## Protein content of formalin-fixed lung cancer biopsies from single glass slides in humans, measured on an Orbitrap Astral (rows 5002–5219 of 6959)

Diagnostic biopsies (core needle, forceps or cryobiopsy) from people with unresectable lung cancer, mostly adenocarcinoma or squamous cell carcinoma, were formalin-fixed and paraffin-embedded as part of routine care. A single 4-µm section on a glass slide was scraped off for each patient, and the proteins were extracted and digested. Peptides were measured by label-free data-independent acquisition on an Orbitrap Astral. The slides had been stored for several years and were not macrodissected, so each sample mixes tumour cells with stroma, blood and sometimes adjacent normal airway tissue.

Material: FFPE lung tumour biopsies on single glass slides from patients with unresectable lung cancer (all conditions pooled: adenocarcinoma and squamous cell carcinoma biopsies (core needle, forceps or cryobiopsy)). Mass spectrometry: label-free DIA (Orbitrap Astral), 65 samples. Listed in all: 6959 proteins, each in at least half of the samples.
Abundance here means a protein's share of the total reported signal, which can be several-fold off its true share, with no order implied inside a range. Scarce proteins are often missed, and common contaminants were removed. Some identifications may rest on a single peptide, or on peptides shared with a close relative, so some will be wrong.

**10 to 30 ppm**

| symbol | name |
| --- | --- |
| ABCA3 | Phospholipid-transporting ATPase ABCA3 |
| ABI2 | Abl interactor 2 |
| ACP3 | Prostatic acid phosphatase |
| ACP5 | Tartrate-resistant acid phosphatase type 5 |
| AIRIM | AFG2-interacting ribosome maturation factor |
| ALG6 | Dolichyl pyrophosphate Man9GlcNAc2 alpha-1,3-glucosyltransferase |
| ALKBH5 | RNA demethylase ALKBH5 |
| AMDHD2 | N-acetylglucosamine-6-phosphate deacetylase |
| ANAPC7 | Anaphase-promoting complex subunit 7 |
| ANKRD17 | Ankyrin repeat domain-containing protein 17 |
| APAF1 | Apoptotic protease-activating factor 1 |
| APLP2 | Amyloid beta precursor like protein 2 |
| ARHGAP12 | Rho GTPase-activating protein 12 |
| ARHGAP27 | Rho GTPase-activating protein 27 |
| ARHGAP35 | Rho GTPase-activating protein 35 |
| ARHGEF16 | Rho guanine nucleotide exchange factor 16 |
| ATG16L1 | Autophagy-related protein 16-1 |
| ATP8B1 | Phospholipid-transporting ATPase IC |
| BARD1 | BRCA1-associated RING domain protein 1 |
| BMS1 | Ribosome biogenesis protein BMS1 homolog |
| BOLA1 | BolA-like protein 1 |
| BRD8 | Bromodomain-containing protein 8 |
| C1RL | Complement C1r subcomponent-like protein |
| CD5 | T-cell surface glycoprotein CD5 |
| CDK13 | Cyclin-dependent kinase 13 |
| CDK16 | Cyclin-dependent kinase 16 |
| CDKN2AIPNL | CDKN2AIP N-terminal-like protein |
| CEP170B | Centrosomal protein of 170 kDa protein B |
| CERT1 | Ceramide transfer protein |
| CHD2 | Chromodomain-helicase-DNA-binding protein 2 |
| CNIH4 | Protein cornichon homolog 4 |
| COMMD6 | COMM domain-containing protein 6 |
| COPS7B | COP9 signalosome complex subunit 7b |
| COQ7 | NADPH-dependent 3-demethoxyubiquinone 3-hydroxylase, mitochondrial |
| CORO2A | Coronin-2A |
| CRBN | Protein cereblon |
| CREG1 | Protein CREG1 |
| CRLF1 | Cytokine receptor-like factor 1 |
| CRTC1 | CREB-regulated transcription coactivator 1 |
| CSPG4 | Chondroitin sulfate proteoglycan 4 |
| CTCF | Transcriptional repressor CTCF |
| CTDSP1 | Carboxy-terminal domain RNA polymerase II polypeptide A small phosphatase 1 |
| CTSL | Procathepsin L |
| CYTH2 | Cytohesin-2 |
| DAAM1 | Disheveled-associated activator of morphogenesis 1 |
| DCAF1 | DDB1- and CUL4-associated factor 1 |
| DCTPP1 | dCTP pyrophosphatase 1 |
| DLG3 | Disks large homolog 3 |
| DNAJC16 | DnaJ homolog subfamily C member 16 |
| DPH5 | Diphthine methyl ester synthase |
| DPP8 | Dipeptidyl peptidase 8 |
| ELAC2 | Zinc phosphodiesterase ELAC protein 2 |
| ELOVL1 | Very long chain fatty acid elongase 1 |
| ELP3 | Elongator complex protein 3 |
| EMSY | BRCA2-interacting transcriptional repressor EMSY |
| ENG | Endoglin |
| FAF1 | FAS-associated factor 1 |
| FAP | Prolyl endopeptidase FAP |
| FCGBP | IgGFc-binding protein |
| FITM2 | Acyl-coenzyme A diphosphatase FITM2 |
| FKBP7 | Peptidyl-prolyl cis-trans isomerase FKBP7 |
| GALNT6 | Polypeptide N-acetylgalactosaminyltransferase 6 |
| GAN | Gigaxonin |
| GATM | Glycine amidinotransferase, mitochondrial |
| GEMIN2 | Gem-associated protein 2 |
| GEMIN4 | Gem-associated protein 4 |
| GFM2 | Ribosome-releasing factor 2, mitochondrial |
| GNAO1 | Guanine nucleotide-binding protein G(o) subunit alpha |
| GNB1L | Guanine nucleotide-binding protein subunit beta-like protein 1 |
| GOLGA1 | Golgin subfamily A member 1 |
| GPATCH8 | G patch domain-containing protein 8 |
| GPKOW | G-patch domain and KOW motifs-containing protein |
| GRHL2 | Grainyhead-like protein 2 homolog |
| GRK6 | G protein-coupled receptor kinase 6 |
| GTF3C1 | General transcription factor 3C polypeptide 1 |
| GTPBP3 | 5-taurinomethyluridine-[tRNA] synthase subunit GTPB3, mitochondrial |
| HERPUD1 | Homocysteine-responsive endoplasmic reticulum-resident ubiquitin-like domain member 1 protein |
| HIF1AN | Hypoxia-inducible factor 1-alpha inhibitor |
| HLA-F | HLA class I histocompatibility antigen, alpha chain F |
| HPS6 | BLOC-2 complex member HPS6 |
| IFT122 | Intraflagellar transport protein 122 homolog |
| IGF1R | Insulin-like growth factor 1 receptor |
| IGFBP2 | Insulin-like growth factor-binding protein 2 |
| INIP | SOSS complex subunit C |
| INSR | Insulin receptor |
| INTS5 | Integrator complex subunit 5 |
| IRF2 | Interferon regulatory factor 2 |
| ITGA11 | Integrin alpha-11 |
| ITSN1 | Intersectin-1 |
| KIF2C | Kinesin-like protein KIF2C |
| LENG1 | Leukocyte receptor cluster member 1 |
| MACROD1 | ADP-ribose glycohydrolase MACROD1 |
| MARCHF5 | E3 ubiquitin-protein ligase MARCHF5 |
| MBD1 | Methyl-CpG-binding domain protein 1 |
| MDK | Midkine |
| MDN1 | Midasin |
| MED18 | Mediator of RNA polymerase II transcription subunit 18 |
| MED6 | Mediator of RNA polymerase II transcription subunit 6 |
| MICU1 | Calcium uptake protein 1, mitochondrial |
| MID1 | E3 ubiquitin-protein ligase Midline-1 |
| MME | Neprilysin |
| MMP19 | Matrix metalloproteinase-19 |
| MMRN1 | Multimerin-1 |
| MOCS3 | Adenylyltransferase and sulfurtransferase MOCS3 |
| MPP7 | MAGUK p55 subfamily member 7 |
| MRPS2 | Small ribosomal subunit protein uS2m |
| MTA1 | Metastasis-associated protein MTA1 |
| MTMR12 | Myotubularin-related protein 12 |
| MZT2B | Mitotic-spindle organizing protein 2B |
| NAT1 | Arylamine N-acetyltransferase 1 |
| NF2 | Merlin |
| NFU1 | NFU1 iron-sulfur cluster scaffold homolog, mitochondrial |
| NGDN | Neuroguidin |
| NOP53 | Ribosome biogenesis protein NOP53 |
| NR2F6 | Nuclear receptor subfamily 2 group F member 6 |
| NSL1 | Kinetochore-associated protein NSL1 homolog |
| NSUN4 | 5-cytosine rRNA methyltransferase NSUN4 |
| NSUN5 | 28S rRNA (cytosine-C(5))-methyltransferase |
| NT5DC3 | 5'-nucleotidase domain-containing protein 3 |
| NTMT1 | N-terminal Xaa-Pro-Lys N-methyltransferase 1 |
| NUDT2 | Bis(5'-nucleosyl)-tetraphosphatase [asymmetrical] |
| OMA1 | Metalloendopeptidase OMA1, mitochondrial |
| OSBPL3 | Oxysterol-binding protein-related protein 3 |
| PATL1 | Protein PAT1 homolog 1 |
| PGGT1B | Geranylgeranyl transferase type-1 subunit beta |
| PHF23 | PHD finger protein 23 |
| PHKA2 | Phosphorylase b kinase regulatory subunit alpha, liver isoform |
| PLCD1 | 1-phosphatidylinositol 4,5-bisphosphate phosphodiesterase delta-1 |
| POLG | DNA polymerase subunit gamma-1 |
| POLR1E | DNA-directed RNA polymerase I subunit RPA49 |
| POLR1G | DNA-directed RNA polymerase I subunit RPA34 |
| POP4 | Ribonuclease P protein subunit p29 |
| PPFIBP2 | Liprin-beta-2 |
| PPP1R14B | Protein phosphatase 1 regulatory subunit 14B |
| PREPL | Prolyl endopeptidase-like |
| PTGR3 | Prostaglandin reductase 3 |
| PTPN2 | Tyrosine-protein phosphatase non-receptor type 2 |
| PTPRK | Receptor-type tyrosine-protein phosphatase kappa |
| PYGO2 | Pygopus homolog 2 |
| RAB24 | Ras-related protein Rab-24 |
| RANBP10 | Ran-binding protein 10 |
| RASA3 | Ras GTPase-activating protein 3 |
| RBM45 | RNA-binding protein 45 |
| REEP3 | Receptor expression-enhancing protein 3 |
| RETREG2 | Reticulophagy regulator 2 |
| RIMOC1 | RAB7A-interacting MON1-CCZ1 complex subunit 1 |
| RIN3 | Ras and Rab interactor 3 |
| RIPK1 | Receptor-interacting serine/threonine-protein kinase 1 |
| RIPK3 | Receptor-interacting serine/threonine-protein kinase 3 |
| RMDN2 | Regulator of microtubule dynamics protein 2 |
| RNF126 | E3 ubiquitin-protein ligase RNF126 |
| RNF181 | E3 ubiquitin-protein ligase RNF181 |
| ROBO1 | Roundabout homolog 1 |
| RPAP3 | RNA polymerase II-associated protein 3 |
| RPE | Ribulose-phosphate 3-epimerase |
| RPS6KA1 | Ribosomal protein S6 kinase alpha-1 |
| RPS6KA4 | Ribosomal protein S6 kinase alpha-4 |
| SBF1 | Myotubularin-related protein 5 |
| SBNO1 | Protein strawberry notch homolog 1 |
| SCRN2 | Secernin-2 |
| SDCBP2 | Syntenin-2 |
| SDF2 | Stromal cell-derived factor 2 |
| SDR9C7 | Short-chain dehydrogenase/reductase family 9C member 7 |
| SEPTIN1 | Septin-1 |
| SERPINA5 | Plasma serine protease inhibitor |
| SLC12A9 | Solute carrier family 12 member 9 |
| SLC17A5 | Sialin |
| SMG8 | Nonsense-mediated mRNA decay factor SMG8 |
| SMPDL3B | Acid sphingomyelinase-like phosphodiesterase 3b |
| SNRNP27 | U4/U6.U5 small nuclear ribonucleoprotein 27 kDa protein |
| SPG21 | Maspardin |
| SPG7 | Mitochondrial inner membrane m-AAA protease component paraplegin |
| SPOUT1 | 28S rRNA (uridine-N(3))-methyltransferase |
| SRPX2 | Sushi repeat-containing protein SRPX2 |
| STAP2 | Signal-transducing adaptor protein 2 |
| STBD1 | Starch-binding domain-containing protein 1 |
| STRN4 | Striatin-4 |
| SVIP | Small VCP/p97-interacting protein |
| TAB1 | TGF-beta-activated kinase 1 and MAP3K7-binding protein 1 |
| TANGO2 | Transport and Golgi organization protein 2 homolog |
| TARS3 | Threonine--tRNA ligase 2, cytoplasmic |
| TBC1D10C | Carabin |
| TCF20 | Transcription factor 20 |
| THEMIS2 | Protein THEMIS2 |
| THNSL1 | Threonine synthase-like 1 |
| TK1 | Thymidine kinase, cytosolic |
| TMEM106B | Transmembrane protein 106B |
| TMEM164 | Transmembrane protein 164 |
| TMEM63B | Mechanosensitive cation channel TMEM63B |
| TNRC6B | Trinucleotide repeat-containing gene 6B protein |
| TRABD | TraB domain-containing protein |
| TRAF3IP3 | TRAF3-interacting JNK-activating modulator |
| TRAPPC1 | Trafficking protein particle complex subunit 1 |
| TRIM47 | E3 ubiquitin-protein ligase TRIM47 |
| TRIM65 | E3 ubiquitin-protein ligase TRIM65 |
| TRMT1L | tRNA (guanine(27)-N(2))-dimethyltransferase |
| TRMT5 | tRNA (guanine(37)-N(1))-methyltransferase |
| TSC22D1 | TSC22 domain family protein 1 |
| TUT7 | Terminal uridylyltransferase 7 |
| UBIAD1 | UbiA prenyltransferase domain-containing protein 1 |
| UBQLN2 | Ubiquilin-2 |
| UNC93B1 | Protein unc-93 homolog B1 |
| UPF2 | Regulator of nonsense transcripts 2 |
| UPF3B | Regulator of nonsense transcripts 3B |
| USP24 | Ubiquitin carboxyl-terminal hydrolase 24 |
| VIPAS39 | Spermatogenesis-defective protein 39 homolog |
| VIRMA | Protein virilizer homolog |
| WDFY4 | WD repeat- and FYVE domain-containing protein 4 |
| WDR36 | WD repeat-containing protein 36 |
| WDR55 | WD repeat-containing protein 55 |
| WDR59 | GATOR2 complex protein WDR59 |
| WDR81 | WD repeat-containing protein 81 |
| WRAP73 | WD repeat-containing protein WRAP73 |
| YJU2 | Splicing factor YJU2 |
| ZDHHC13 | Palmitoyltransferase ZDHHC13 |
| ZDHHC5 | Palmitoyltransferase ZDHHC5 |
| ZNF384 | Zinc finger protein 384 |
| ZNF687 | Zinc finger protein 687 |